Title: crp-46, Large ribosomal subunit protein uL13, Neurospora crassa

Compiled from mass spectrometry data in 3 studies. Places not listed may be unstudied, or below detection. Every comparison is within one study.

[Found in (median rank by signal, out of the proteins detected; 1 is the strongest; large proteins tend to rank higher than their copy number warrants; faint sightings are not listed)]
* cultured cells: #140 of 3200 (2 studies, 130 to 160)
* mycelium: #310 of 3600 (1 study)
* conidia: #880 of 3600 (1 study)